**A0A287A4Y3, Ig-like domain-containing protein in Sus scrofa**

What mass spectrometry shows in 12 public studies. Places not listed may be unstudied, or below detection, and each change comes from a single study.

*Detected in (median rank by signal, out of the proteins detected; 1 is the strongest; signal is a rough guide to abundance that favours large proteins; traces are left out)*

  breast — no. 25 of 2200 (1 study)
  blood serum — no. 15 of 320 (1 study)
  ileum — no. 79 of 3300 (1 study)
  proximal colon — no. 86 of 3500 (1 study)
  distal colon — no. 83 of 3200 (1 study)
  heart — no. 100 of 2400 (1 study)
  stomach pylorus — no. 120 of 3000 (1 study)
  fermented sausage (Sus scrofa with Lactococcus lactis) — no. 120 of 1900 (1 study)
  glomerulus — no. 100 of 1400 (1 study)
  stomach fundus — no. 160 of 2400 (1 study)
  duodenum — no. 220 of 3500 (1 study)
  jejunum — no. 220 of 3500 (1 study)
  cecum — no. 260 of 3500 (1 study)
  endometrium — no. 420 of 5100 (1 study)
  liver — no. 290 of 1900 (1 study)
  skeletal muscle — no. 300 of 780 (1 study)
  skeletal muscle — no. 780 of 3000 (1 study)
  pancreas — no. 1600 of 6000 (1 study)

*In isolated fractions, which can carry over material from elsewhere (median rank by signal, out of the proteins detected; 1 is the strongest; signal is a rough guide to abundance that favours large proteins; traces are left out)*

  milk, extracellular vesicles — no. 28 of 280 (1 study)
  breast, decellularized extracellular matrix — no. 78 of 1300 (1 study)

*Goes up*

  skeletal muscle (tibialis cranialis) of 3.5-month-old pigs; Duchenne muscular dystrophy model (DMD exon 52 deletion) vs wild type: 2.5-fold (n=3)